## Calcineurin B homologous protein 2 (Chp2), Mus musculus

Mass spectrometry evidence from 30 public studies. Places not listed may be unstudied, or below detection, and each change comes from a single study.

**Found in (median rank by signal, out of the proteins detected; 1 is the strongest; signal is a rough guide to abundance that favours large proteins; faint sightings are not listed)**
- intestinal epithelial cells: rank 980 of 7300 (1 study)
- jejunum: rank 1600 of 7600 (2 studies, 1100 to 2100)
- distal colon: rank 1500 of 6000 (1 study)
- small intestine epithelium: rank 1500 of 4900 (1 study)
- ileum: rank 1800 of 6100 (1 study)
- proximal colon: rank 1900 of 5900 (1 study)
- intestine: rank 2000 of 6000 (4 studies, 1700 to 2600)
- small intestine: rank 2300 of 6900 (1 study)
- large intestine: rank 2600 of 7300 (1 study)
- colon epithelial cells: rank 2300 of 5800 (4 studies, 1400 to 3400)
- colon epithelium (Mus musculus with Citrobacter rodentium): rank 2500 of 6300 (1 study)
- epididymal white adipose tissue: rank 2700 of 4400 (1 study)
- sciatic nerve: rank 3700 of 6700 (2 studies, 3200 to 4200)
- subcutaneous adipose tissue: rank 4400 of 8700 (1 study)
- colon: rank 4600 of 8800 (3 studies, 3600 to 5200)
- visceral adipose tissue: rank 4700 of 8700 (1 study)
- dorsal root ganglion: rank 4900 of 8800 (2 studies)
- testis: rank 5000 of 8900 (2 studies, 4200 to 5800)

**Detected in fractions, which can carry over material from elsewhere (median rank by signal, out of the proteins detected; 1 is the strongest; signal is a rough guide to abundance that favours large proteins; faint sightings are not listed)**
- intestine, integral membranes: rank 410 of 1900 (1 study)

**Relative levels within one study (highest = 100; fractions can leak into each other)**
- large intestine 100, small intestine 58, subcutaneous white adipose tissue 22, stomach 12

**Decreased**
- isolated colonic epithelial cells of mice; Citrobacter rodentium infection (14 days) vs uninfected, in Dhps floxed mice: 2.7-fold (n=4)
- isolated colonic epithelial cells of mice; Citrobacter rodentium infection (14 days) vs uninfected, in epithelial Dhps-deleted mice: 5-fold (n=3)
- EpCAM+ colonic epithelial cells sorted from distal colon of C57BL/6 mice; wild-type C. rodentium-attached cells (6 dpi) vs uninfected: 3.4-fold (n=3)
- EpCAM+ colonic epithelial cells sorted from distal colon of C57BL/6 mice; CRM12 C. rodentium-attached cells (6 dpi) vs uninfected: 2.7-fold (n=3)
- distal colon of mice; treated vs untreated: 1.9-fold (n=8)
- intestinal epithelial cells isolated from the colon of mice; wild-type Citrobacter rodentium infection vs uninfected: 2-fold (n=2)

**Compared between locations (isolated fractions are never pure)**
- Mus musculus; distal vs proximal colon epithelium: 2.5-fold higher (n=4)
- Mus musculus; villi vs crypts, both pair-fed: 2.9-fold higher (n=7)